**SLC37A3 (Sugar phosphate exchanger 3), Homo sapiens**

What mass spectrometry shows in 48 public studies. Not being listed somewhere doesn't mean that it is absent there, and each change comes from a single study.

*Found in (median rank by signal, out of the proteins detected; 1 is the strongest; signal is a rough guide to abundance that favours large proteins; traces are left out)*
- cultured adipocytes | #1200 of 6000 (1 study)
- melanoma cells | #1800 of 7400 (1 study)
- IMR-90 cells | #1900 of 7500 (1 study)
- KURAMOCHI cells | #2100 of 5100 (1 study)
- blood outgrowth endothelial cells | #2700 of 8300 (1 study)
- liver endothelial cells | #3300 of 8400 (1 study)
- kidney endothelial cells | #3500 of 8500 (1 study)
- hESC-derived organoids | #3300 of 7200 (1 study)
- lung endothelial cells | #3600 of 8500 (1 study)
- cardiac endothelial cells | #3600 of 8400 (1 study)
- brain endothelial cells | #3700 of 8500 (1 study)
- iPSC-derived neurons | #3500 of 7600 (2 studies, 1700 to 5200)
- limbal epithelial stem cells | #2600 of 4100 (1 study)
- H441 cells | #3500 of 7600 (1 study)
- prostate cancer organoids | #3400 of 7100 (1 study)
- aortic endothelial cells | #3800 of 8600 (1 study)
- HUVEC | #3900 of 8500 (1 study)
- HEK293T cells | #3900 of 8500 (3 studies, 3500 to 6300)
- articular chondrocytes | #3900 of 7200 (1 study)
- SW1463 cells | #4300 of 8600 (1 study)
- MIA PaCa-2 cells | #4400 of 8600 (1 study)
- PC-3 cells | #4400 of 7900 (2 studies, 4200 to 4600)
- HEK293 cells | #4600 of 8500 (6 studies, 4000 to 5300)
- trophectoderm-like cells | #4700 of 8600 (1 study)
- endothelial colony forming cells | #4800 of 8300 (1 study)
- A549 cells | #4800 of 7800 (2 studies, 4200 to 5400)
- LNCaP cells | #5100 of 8800 (1 study)
- iPSC-derived cardiomyocytes | #4500 of 6500 (1 study)
- U2OS cells | #5300 of 8700 (1 study)
- HCT116 cells | #5200 of 8000 (2 studies, 4400 to 6000)
- VCaP cells | #4900 of 7100 (1 study)
- NCI-H660 cells | #6000 of 9500 (1 study)

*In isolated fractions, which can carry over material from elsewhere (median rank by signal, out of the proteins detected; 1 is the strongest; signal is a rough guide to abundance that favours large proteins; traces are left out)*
- A549 cells, late endosomes (Homo sapiens with Influenza A virus) | #200 of 7200 (1 study)
- A549 cells, early endosomes (Homo sapiens with Influenza A virus) | #650 of 7400 (1 study)
- IMR-90 cells, soluble fraction | #700 of 7100 (1 study)
- NB-EBC1 cells, plasma membrane | #1400 of 5000 (1 study)

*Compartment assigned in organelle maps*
- lysosome | SGBS adipocytes

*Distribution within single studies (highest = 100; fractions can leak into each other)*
- KURAMOCHI cells 100, A2780 cells 37, OVSAHO cells 34, IGROV1 cells 26, down to NIH:OVCAR-3 cells 18

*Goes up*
- 22Rv1 prostate cancer cells vs benign RWPE-1 cells, both in MEM [human 22Rv1 prostate cancer cells vs human RWPE-1 benign prostate epithelial cells]: 2.8× (n=3)
- doxycycline-induced EWSR1-FLI1 knockdown vs untreated [human CHLA-10 Ewing sarcoma cells with doxycycline-inducible EWSR1-FLI1 shRNA]: 2× (n=3)
- doxycycline-induced EWSR1-FLI1 knockdown vs untreated [human EW-1 Ewing sarcoma cells with doxycycline-inducible EWSR1-FLI1 shRNA]: 2.6× (n=3)
- doxycycline-induced EWSR1-FLI1 knockdown vs untreated [human EW-22 Ewing sarcoma cells with doxycycline-inducible EWSR1-FLI1 shRNA]: 1.8× (n=3)
- gefitinib-resistant HCC827/GR vs parental HCC827 [human HCC827 lung adenocarcinoma cells]: 2.5× (n=3)
- HBO1 overexpression vs empty vector [human HEK293T cells]: quantified only in HBO1 overexpression (n=3)
- DMAC1 knockout vs wild type [human HEK293T cells]: 1.9× (n=3)
- HNF4A DNA-binding domain deletion vs wild type, at day 9 [hepatic progenitor cells (day 9 of differentiation) derived from human embryonic stem cells]: 1.7× (n=4)
- 10 mM FAC vs untreated [human Huh7 hepatoma cells]: 1.5× (n=4)
- LNCaP prostate cancer cells vs benign RWPE-1 cells, both in MEM [human LNCaP prostate cancer cells vs human RWPE-1 benign prostate epithelial cells]: 2.2× (n=3)
- WEHI-092 (6 h) vs DMSO [human MDA-MB-231 breast cancer cells]: 2× (n=5)
- PC3 prostate cancer cells vs benign RWPE-1 cells, both in MEM [human PC3 prostate cancer cells vs human RWPE-1 benign prostate epithelial cells]: 3.3× (n=3)
- 10 µM TBBPA vs DMSO (8 days) [in vitro differentiated human SGBS adipocytes]: 2.1× (n=4)
- differentiation for 10 days vs undifferentiated, wild type [human SH-SY5Y neuroblastoma cells]: 2.5× (n=3)

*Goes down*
- ancestral SARS-CoV-2 (7 days) vs UV-inactivated ancestral virus [human Calu-3 lung adenocarcinoma cells]: 1.3× (n=3)

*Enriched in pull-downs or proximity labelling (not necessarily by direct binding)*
- TMEM192-3xHA vs TMEM192-2xFLAG IP, in TECPR2 mutant cells [lysosome immunoprecipitations from human 293T cells expressing tagged TMEM192]: quantified only in MUT HA LysoIP (n=4)

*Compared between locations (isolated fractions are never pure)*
- late vs early endosomes, infected without amphotericin B [Homo sapiens A549 cells]: 5× higher (n=3)
- neurites vs somata, wild-type ZNF804A [Homo sapiens iPSC-derived cortical neurons]: 2.9× lower (n=5)
- KURAMOCHI vs OVSAHO cells [Homo sapiens]: 2.7× higher (n=6)
- KURAMOCHI vs NIHOVCAR3 cells [Homo sapiens]: 5.5× higher (n=6)
- KURAMOCHI vs CAOV3 cells [Homo sapiens]: quantified only in KURAMOCHI (n=6)